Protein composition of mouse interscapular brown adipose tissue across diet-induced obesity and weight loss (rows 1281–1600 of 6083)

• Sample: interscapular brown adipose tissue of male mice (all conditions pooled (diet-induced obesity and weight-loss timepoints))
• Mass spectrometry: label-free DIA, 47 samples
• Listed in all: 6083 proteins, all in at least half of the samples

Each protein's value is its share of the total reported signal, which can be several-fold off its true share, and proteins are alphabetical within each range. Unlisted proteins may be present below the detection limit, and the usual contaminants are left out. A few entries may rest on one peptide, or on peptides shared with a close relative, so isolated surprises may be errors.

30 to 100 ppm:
• ATP-binding cassette sub-family B member 10, mitochondrial (Abcb10)
• Iron-sulfur clusters transporter ABCB7, mitochondrial (Abcb7)
• ATP-binding cassette sub-family E member 1 (Abce1)
• Actin-related protein 3 (Actr3)
• N-acyl-aromatic-L-amino acid amidohydrolase (carboxylate-forming) (Acy3)
• Gamma-adducin (Add3)
• 1-acyl-sn-glycerol-3-phosphate acyltransferase alpha (Agpat1)
• Alpha-aminoadipic semialdehyde dehydrogenase (Aldh7a1)
• THO complex subunit 4 (Alyref)
• Anoctamin-10 (Ano10)
• Annexin A1 (Anxa1)
• AP-1 complex subunit beta-1 (Ap1b1)
• AP-1 complex subunit gamma-1 (Ap1g1)
• AP-1 complex subunit mu-1 (Ap1m1)
• Methylthioribulose-1-phosphate dehydratase (Apip)
• C->U-editing enzyme APOBEC-2 (Apobec2)
• Actin-related protein 2/3 complex subunit 5 (Arpc5)
• Acid ceramidase (Asah1)
• Aspartoacylase (Aspa)
• Outer mitochondrial transmembrane helix translocase (Atad1)
• ATP synthase F(1) complex subunit epsilon, mitochondrial (Atp5f1e)
• V-type proton ATPase subunit d 1 (Atp6v0d1)
• V-type proton ATPase subunit C 1 (Atp6v1c1)
• V-type proton ATPase subunit G 1 (Atp6v1g1)
• ATP synthase mitochondrial F1 complex assembly factor 1 (Atpaf1)
• Beta-2-microglobulin (B2m)
• Caspase activity and apoptosis inhibitor 1 (Caap1)
• Calcyclin-binding protein (Cacybp)
• Adenylyl cyclase-associated protein 1 (Cap1)
• Calpain-1 catalytic subunit (Capn1)
• Caprin-1 (Caprin1)
• Calpastatin (Cast)
• ADP-ribosyl cyclase/cyclic ADP-ribose hydrolase 1 (Cd38)
• Leukocyte surface antigen CD47 (Cd47)
• Cadherin-5 (Cdh5)
• CDP-diacylglycerol--inositol 3-phosphatidyltransferase (Cdipt)
• Cyclin-dependent kinase 5 (Cdk5)
• Choline/ethanolaminephosphotransferase 1 (Cept1)
• Complement factor D (Cfd)
• Cofilin-2 (Cfl2)
• Coiled-coil-helix-coiled-coil-helix domain-containing protein 2 (Chchd2)
• Choline dehydrogenase, mitochondrial (Chdh)
• Chloride intracellular channel protein 5 (Clic5)
• Mitochondrial disaggregase (Clpb)
• Clathrin light chain A (Clta)
• UMP-CMP kinase 2, mitochondrial (Cmpk2)
• Protein cornichon homolog 4 (Cnih4)
• Collagen alpha-1(XV) chain (Col15a1)
• Catechol O-methyltransferase domain-containing protein 1 (Comtd1)
• Coatomer subunit gamma-1 (Copg1)
• COP9 signalosome complex subunit 4 (Cops4)
• COP9 signalosome complex subunit 5 (Cops5)
• COP9 signalosome complex subunit 7a (Cops7a)
• Ubiquinone biosynthesis O-methyltransferase, mitochondrial (Coq3)
• Cytochrome c oxidase assembly protein COX20, mitochondrial (Cox20)
• Copine-3 (Cpne3)
• Adapter molecule crk (Crk)
• Quinone oxidoreductase-like protein 2 (Cryzl2)
• Exportin-2 (Cse1l)
• Cullin-2 (Cul2)
• Cytochrome P450 4B1 (Cyp4b1)
• CXXC motif containing zinc binding protein (Czib)
• Dystroglycan 1 (Dag1)
• Small ribosomal subunit protein mS29 (Dap3)
• ATP-dependent RNA helicase DDX1 (Ddx1)
• Probable ATP-dependent RNA helicase DDX5 (Ddx5)
• Probable ATP-dependent RNA helicase DDX6 (Ddx6)
• Protein diaphanous homolog 1 (Diaph1)
• Disks large homolog 1 (Dlg1)
• Dolichol-phosphate mannosyltransferase subunit 1 (Dpm1)
• Dihydropyrimidinase-related protein 3 (Dpysl3)
• Developmentally-regulated GTP-binding protein 2 (Drg2)
• Dual specificity protein phosphatase 3 (Dusp3)
• Eukaryotic translation initiation factor 1A, X-chromosomal (Eif1ax)
• Eukaryotic translation initiation factor 2A (Eif2a)
• Eukaryotic translation initiation factor 3 subunit E (Eif3e)
• Eukaryotic translation initiation factor 3 subunit H (Eif3h)
• Eukaryotic translation initiation factor 3 subunit I (Eif3i)
• Eukaryotic translation initiation factor 3 subunit J-A (Eif3j1)
• Eukaryotic translation initiation factor 3 subunit L (Eif3l)
• Eukaryotic translation initiation factor 3 subunit M (Eif3m)
• Eukaryotic initiation factor 4A-III (Eif4a3)
• Eukaryotic translation initiation factor 4E-binding protein 1 (Eif4ebp1)
• Eukaryotic translation initiation factor 4 gamma 2 (Eif4g2)
• Bifunctional glutamate/proline--tRNA ligase (Eprs1)
• Endoplasmic reticulum metallopeptidase 1 (Ermp1)
• Endoplasmic reticulum resident protein 29 (Erp29)
• Extended synaptotagmin-2 (Esyt2)
• Eukaryotic peptide chain release factor subunit 1 (Etf1)
• Ezrin (Ezr)
• Constitutive coactivator of PPAR-gamma-like protein 1 (FAM120A)
• Protein FAM210A (Fam210a)
• Protein FAM98A (Fam98a)
• Phenylalanine--tRNA ligase alpha subunit (Farsa)
• IgG receptor FcRn large subunit p51 (Fcgrt)
• Adrenodoxin, mitochondrial (Fdx1)
• Fetuin-B (Fetub)
• FAD synthase (Flad1)
• Filamin-C (Flnc)
• Fibronectin (Fn1)
• Ketosamine-3-kinase (Fn3krp)
• Ras GTPase-activating protein-binding protein 1 (G3bp1)
• Glia maturation factor beta (Gmfb)
• Mannose-1-phosphate guanylyltransferase catalytic subunit beta (Gmppb)
• GMP reductase 1 (Gmpr)
• G-rich sequence factor 1 (Grsf1)
• Glutathione reductase, mitochondrial (Gsr)
• Glutathione S-transferase A3 (Gsta3)
• Glutathione S-transferase theta-1 (Gstt1)
• Hydroxyacylglutathione hydrolase, mitochondrial (Hagh)
• Holocytochrome c-type synthase (Hccs)
• Haloacid dehalogenase-like hydrolase domain-containing protein 3 (Hdhd3)
• High mobility group protein B2 (Hmgb2)
• Heme oxygenase 2 (Hmox2)
• Heterogeneous nuclear ribonucleoprotein A0 (Hnrnpa0)
• Heterogeneous nuclear ribonucleoprotein F (Hnrnpf)
• Hypoxanthine-guanine phosphoribosyltransferase (Hprt1)
• Histidine-rich glycoprotein (Hrg)
• Estradiol 17-beta-dehydrogenase 11 (Hsd17b11)
• Heat shock 70 kDa protein 4L (Hspa4l)
• Serine protease HTRA2, mitochondrial (Htra2)
• Isoamyl acetate-hydrolyzing esterase 1 homolog (Iah1)
• Isoleucine--tRNA ligase, cytoplasmic (Iars1)
• Iron-sulfur cluster assembly factor IBA57, mitochondrial (Iba57)
• Inhibitor of Bruton tyrosine kinase (Ibtk)
• Immediate early response 3-interacting protein 1 (Ier3ip1)
• Importin-7 (Ipo7)
• Ras GTPase-activating-like protein IQGAP1 (Iqgap1)
• Iron-sulfur cluster assembly 1 homolog, mitochondrial (Isca1)
• Ubiquitin-like protein ISG15 (Isg15)
• Isochorismatase domain-containing protein 2B (Isoc2b)
• Integrin alpha-6 (Itga6)
• Integrin alpha-7 (Itga7)
• Inositol 1,4,5-trisphosphate-gated calcium channel ITPR2 (Itpr2)
• Immunoglobulin J chain (Jchain)
• BTB/POZ domain-containing protein KCTD12 (Kctd12)
• Lysine-specific histone demethylase 1A (Kdm1a)
• Far upstream element-binding protein 2 (Khsrp)
• Kelch domain-containing protein 4 (Klhdc4)
• Kynurenine--oxoglutarate transaminase 3 (Kyat3)
• L-2-hydroxyglutarate dehydrogenase, mitochondrial (L2hgdh)
• Trans-L-3-hydroxyproline dehydratase (L3hypdh)
• Serine beta-lactamase-like protein LACTB, mitochondrial (Lactb)
• Endoribonuclease LACTB2 (Lactb2)
• Lysosome-associated membrane glycoprotein 2 (Lamp2)
• Ragulator complex protein LAMTOR1 (Lamtor1)
• Ragulator complex protein LAMTOR3 (Lamtor3)
• Probable leucine--tRNA ligase, mitochondrial (Lars2)
• Plastin-2 (Lcp1)
• Lipoprotein lipase (Lpl)
• Leucine-rich repeat-containing protein 47 (Lrrc47)
• Protein LSM14 homolog A (Lsm14a)
• Protein LZIC (Lzic)
• Alpha-mannosidase 2C1 (Man2c1)
• Microtubule-associated protein RP/EB family member 1 (Mapre1)
• Myristoylated alanine-rich C-kinase substrate (Marcks)
• Matrin-3 (Matr3)
• Mitochondrial antiviral-signaling protein (Mavs)
• Malonyl-CoA-acyl carrier protein transacylase, mitochondrial (Mcat)
• Methylmalonyl-CoA epimerase, mitochondrial (Mcee)
• Malignant T-cell-amplified sequence 1 (Mcts1)
• Mitochondrial calcium uniporter regulator 1 (Mcur1)
• NADP-dependent malic enzyme, mitochondrial (Me3)
• Macrophage migration inhibitory factor (Mif)
• Malectin (Mlec)
• Large ribosomal subunit protein uL1m (Mrpl1)
• Large ribosomal subunit protein uL13m (Mrpl13)
• Large ribosomal subunit protein uL15m (Mrpl15)
• Large ribosomal subunit protein bL17m (Mrpl17)
• Large ribosomal subunit protein bL19m (Mrpl19)
• Large ribosomal subunit protein bL28m (Mrpl28)
• Large ribosomal subunit protein mL39 (Mrpl39)
• Large ribosomal subunit protein uL4m (Mrpl4)
• Large ribosomal subunit protein mL40 (Mrpl40)
• Large ribosomal subunit protein mL43 (Mrpl43)
• Large ribosomal subunit protein mL46 (Mrpl46)
• Large ribosomal subunit protein uL29m (Mrpl47)
• Large ribosomal subunit protein mL50 (Mrpl50)
• Small ribosomal subunit protein uS14m (Mrps14)
• Small ribosomal subunit protein bS16m (Mrps16)
• Small ribosomal subunit protein mS22 (Mrps22)
• Small ribosomal subunit protein uS3m (Mrps24)
• Small ribosomal subunit protein mS26 (Mrps26)
• Large ribosomal subunit protein mL65 (Mrps30)
• Small ribosomal subunit protein mS33 (Mrps33)
• Small ribosomal subunit protein mS35 (Mrps35)
• Small ribosomal subunit protein uS5m (Mrps5)
• Small ribosomal subunit protein uS9m (Mrps9)
• Methionine-R-sulfoxide reductase B2, mitochondrial (Msrb2)
• NADH-ubiquinone oxidoreductase chain 3 (mt-Nd3)
• Myosin-binding protein C, fast-type (Mybpc2)
• Protein NDRG3 (Ndrg3)
• NADH dehydrogenase [ubiquinone] 1 alpha subcomplex assembly factor 3 (Ndufaf3)
• Cysteine desulfurase (Nfs1)
• Protein Niban 1 (Niban1)
• Protein NipSnap homolog 1 (Nipsnap1)
• Neurolysin, mitochondrial (Nln)
• Glycylpeptide N-tetradecanoyltransferase 1 (Nmt1)
• Glycylpeptide N-tetradecanoyltransferase 2 (Nmt2)
• Nucleolar protein 3 (Nol3)
• Non-POU domain-containing octamer-binding protein (Nono)
• Probable aminopeptidase NPEPL1 (Npepl1)
• Ribosyldihydronicotinamide dehydrogenase [quinone] (Nqo2)
• GTPase NRas (Nras)
• Vesicle-fusing ATPase (Nsf)
• Nuclear migration protein nudC (Nudc)
• Nucleoredoxin (Nxn)
• Ubiquitin thioesterase OTUB1 (Otub1)
• Mitochondrial inner membrane protein OXA1L (Oxa1l)
• Serine/threonine-protein kinase OSR1 (Oxsr1)
• Ig gamma-3 chain C region (P03987)
• Ig heavy chain V region AC38 205.12 (P06330)
• Serine/threonine-protein kinase PAK 2 (Pak2)
• PALM2-AKAP2 fusion protein (Pakap)
• Paladin (Pald1)
• Palmdelphin (Palmd)
• Pantothenate kinase 1 (Pank1)
• Presenilin-associated rhomboid-like protein, mitochondrial (Parl)
• Alpha-parvin (Parva)
• Protein-L-isoaspartate(D-aspartate) O-methyltransferase (Pcmt1)
• Ethanolamine-phosphate cytidylyltransferase (Pcyt2)
• Programmed cell death protein 6 (Pdcd6)
• Programmed cell death 6-interacting protein (Pdcd6ip)
• Peroxisomal trans-2-enoyl-CoA reductase (Pecr)
• Glycerol-3-phosphate phosphatase (Pgp)
• Phospholipase A and acyltransferase 3 (Plaat3)
• Polyribonucleotide nucleotidyltransferase 1, mitochondrial (Pnpt1)
• Peptidyl-prolyl cis-trans isomerase F, mitochondrial (Ppif)
• Protein phosphatase 1B (Ppm1b)
• Protein phosphatase 1 regulatory subunit 7 (Ppp1r7)
• Serine/threonine-protein phosphatase 2B catalytic subunit beta isoform (Ppp3cb)
• Palmitoyl-protein thioesterase 1 (Ppt1)
• Guanine nucleotide-exchange factor SEC12 (Preb)
• Prolyl endopeptidase (Prep)
• Pre-mRNA-processing-splicing factor 8 (Prpf8)
• Proteasome subunit beta type-8 (Psmb8)
• 6-pyruvoyl tetrahydrobiopterin synthase (Pts)
• Pumilio homolog 2 (Pum2)
• Transcriptional regulator protein Pur-beta (Purb)
• Pyrroline-5-carboxylate reductase 3 (Pycr3)
• Ras-related protein Rab-6A (Rab6a)
• Ras-related protein Rab-6B (Rab6b)
• Ras-related protein Rab-9A (Rab9a)
• Ras-related C3 botulinum toxin substrate 1 (Rac1)
• Ras-related protein Ral-B (Ralb)
• Probable arginine--tRNA ligase, mitochondrial (Rars2)
• Histone-binding protein RBBP7 (Rbbp7)
• Serine hydrolase RBBP9 (Rbbp9)
• Retinol-binding protein 4 (Rbp4)
• Retinol dehydrogenase 13 (Rdh13)
• GTP-binding protein Rheb (Rheb)
• Mitochondrial Rho GTPase 2 (Rhot2)
• Aminopeptidase B (Rnpep)
• Large ribosomal subunit protein eL30 (Rpl30)
• Large ribosomal subunit protein eL39 (Rpl39)
• Small ribosomal subunit protein eS27 (Rps27)
• Ras-related GTP-binding protein A (Rraga)
• Ribosome-binding protein 1 (Rrbp1)
• Protein S100-B (S100b)
• Sec1 family domain-containing protein 1 (Scfd1)
• Protein SCO2 homolog, mitochondrial (Sco2)
• Protein transport protein Sec23A (Sec23a)
• SEC23-interacting protein (Sec23ip)
• Protein transport protein Sec31A (Sec31a)
• Alpha-1-antitrypsin 1-5 (Serpina1e)
• Serpin B6 (Serpinb6)
• Beta-sarcoglycan (Sgcb)
• SH3 domain-binding glutamic acid-rich-like protein 3 (Sh3bgrl3)
• Endophilin-B1 (Sh3glb1)
• Serine hydroxymethyltransferase, cytosolic (Shmt1)
• Suppressor of IKBKE 1 (Sike1)
• Neutral amino acid transporter B(0) (Slc1a5)
• Proton-coupled zinc antiporter SLC30A9, mitochondrial (Slc30a9)
• Sodium/calcium exchanger 2 (Slc8a2)
• Gamma-synuclein (Sncg)
• Small nuclear ribonucleoprotein E (Snrpe)
• Sorting nexin-1 (Snx1)
• Sorting nexin-2 (Snx2)
• Sortilin (Sort1)
• Mitochondrial inner membrane m-AAA protease component paraplegin (Spg7)
• Signal recognition particle 9 kDa protein (Srp9)
• Serine/arginine-rich splicing factor 2 (Srsf2)
• Serine/arginine-rich splicing factor 7 (Srsf7)
• Lupus La protein homolog (Ssb)
• Single-stranded DNA-binding protein, mitochondrial (Ssbp1)
• Translocon-associated protein subunit delta (Ssr4)
• Signal transducer and activator of transcription 1 (Stat1)
• Stromal interaction molecule 1 (Stim1)
• Serine-threonine kinase receptor-associated protein (Strap)
• Syntaxin-12 (Stx12)
• Activated RNA polymerase II transcriptional coactivator p15 (Sub1)
• Synaptojanin-2-binding protein (Synj2bp)
• Threonine--tRNA ligase 1, cytoplasmic (Tars1)
• FAST kinase domain-containing protein 4 (Tbrg4)
• Tuftelin-interacting protein 11 (Tfip11)
• Mitochondrial import inner membrane translocase subunit Tim10 (Timm10)
• Mitochondrial import inner membrane translocase subunit Tim17-B (Timm17b)
• Mitochondrial import inner membrane translocase subunit Tim22 (Timm22)
• Mitochondrial import inner membrane translocase subunit Tim8 B (Timm8b)
• Transmembrane emp24 domain-containing protein 10 (Tmed10)
• Transmembrane emp24 domain-containing protein 2 (Tmed2)
• Transmembrane protein 43 (Tmem43)
• Transmembrane protein 70, mitochondrial (Tmem70)
• Trimethyllysine dioxygenase, mitochondrial (Tmlhe)
• Tropomodulin-3 (Tmod3)
• Troponin C, skeletal muscle (Tnnc2)
• Trafficking regulator of GLUT4 1 (Trarg1)
• tRNA methyltransferase 10 homolog C (Trmt10c)
• Translin (Tsn)
• Twinfilin-1 (Twf1)
• Splicing factor U2AF 65 kDa subunit (U2af2)
• Ubiquitin-conjugating enzyme E2 D2 (Ube2d2)
• Ubiquilin-1 (Ubqln1)
• Ubiquitin carboxyl-terminal hydrolase isozyme L3 (Uchl3)
• Vesicle-associated membrane protein 3 (Vamp3)
• Valine--tRNA ligase (Vars1)
• Vacuolar protein-sorting-associated protein 25 (Vps25)
• Exportin-1 (Xpo1)
• Tyrosine--tRNA ligase, cytoplasmic (Yars1)
• Protein ZNRD2 (Znrd2)